**tolR (Tol-Pal system protein TolR), Pseudomonas aeruginosa**

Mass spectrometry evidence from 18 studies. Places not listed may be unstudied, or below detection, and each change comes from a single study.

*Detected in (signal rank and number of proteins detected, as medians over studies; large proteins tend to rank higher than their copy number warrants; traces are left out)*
- cultured cells (Pseudomonas aeruginosa with Pseudomonas phage WCHPA-P1) [rank 680 of 3400 (1 study)]
- intracellular in epithelial cells (Pseudomonas aeruginosa with Homo sapiens) [rank 810 of 4200 (1 study)]
- cultured cells [rank 1200 of 2800 (14 studies, middle half 700 to 1400)]
- cultured cells (Pseudomonas aeruginosa with Pseudomonas phage phiKZ) [rank 1600 of 3300 (1 study)]

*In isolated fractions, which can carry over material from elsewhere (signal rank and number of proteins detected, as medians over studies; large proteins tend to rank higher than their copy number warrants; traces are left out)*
- cultured cells, extracellular vesicles [rank 320 of 1800 (1 study)]
- cultured cells, membranes [rank 510 of 3600 (1 study)]

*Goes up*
- carbenicillin (4 h) vs untreated 4 h control, in Pseudomonas aeruginosa clinical isolate LESB58 grown in cation-adjusted Mueller-Hinton broth: 2.4x (n=4)
- nutrient-replete growth vs 48 h nitrogen starvation, in Pseudomonas aeruginosa UCBPP-PA14 cells in MOPS minimal medium: 2.1x (n=4)

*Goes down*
- oxaborole-resistant mutant 7 vs wild type, in Pseudomonas aeruginosa cultured in LB medium to early stationary phase: 1.8x (n=4)
- 10 µM D3 vs DMSO, in Pseudomonas aeruginosa PAO1 cells: 1.8x (n=4)